# Sus scrofa TIMM13 – Mitochondrial import inner membrane translocase subunit [A0A8W4FNS1]

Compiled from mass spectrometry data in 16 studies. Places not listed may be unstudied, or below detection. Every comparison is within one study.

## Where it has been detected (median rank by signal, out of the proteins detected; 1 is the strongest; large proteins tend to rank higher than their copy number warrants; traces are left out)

  pancreatic ductal organoids [#560 of 8300 (1 study)]
  left ventricle [#580 of 5000 (1 study)]
  right ventricle [#620 of 5000 (1 study)]
  pancreas [#780 of 6500 (2 studies, 540 to 1000)]
  right atrium [#760 of 5200 (1 study)]
  left atrium [#780 of 5200 (1 study)]
  heart left ventricle [#520 of 1300 (1 study)]
  heart [#540 of 1400 (1 study)]
  longissimus dorsi muscle [#1600 of 5100 (1 study)]
  pituitary gland [#1900 of 6400 (1 study)]
  fermented sausage (Sus scrofa with Lactococcus lactis) [#1100 of 1900 (1 study)]
  granulosa cells [#1600 of 4300 (1 study)]
  airway leukocytes [#1400 of 2400 (1 study)]
  lung [#1600 of 2400 (1 study)]
  peripheral blood mononuclear cells [#1900 of 2800 (1 study)]
  anterior pituitary cells [#2900 of 6400 (1 study)]
  lung lower lobe [#2100 of 3200 (1 study)]
  lung upper lobe [#2000 of 2900 (1 study)]
  cerebral cortex [#2600 of 4600 (1 study)]
  caudate nucleus [#2800 of 5100 (1 study)]

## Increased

  longissimus dorsi muscle of large-body Lijiang pigs; 6 months vs 0 months old, large-body Lijiang pigs: 2.1× (n=3)

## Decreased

  skeletal muscle (tibialis cranialis) of 3.5-month-old pigs; Duchenne muscular dystrophy model (DMD exon 52 deletion) vs wild type: 1.9× (n=3)